# N-acetyl-D-glucosamine kinase (Nagk) in Drosophila melanogaster

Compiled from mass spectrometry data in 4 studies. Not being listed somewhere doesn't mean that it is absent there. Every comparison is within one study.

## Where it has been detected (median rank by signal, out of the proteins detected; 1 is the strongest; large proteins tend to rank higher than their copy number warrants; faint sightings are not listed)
larva; rank 1300 of 5000 (1 study)
head; rank 1300 of 3800 (1 study)
prepupa; rank 1800 of 6900 (1 study)
midgut; rank 1400 of 2400 (1 study)
testis; rank 2800 of 5700 (1 study)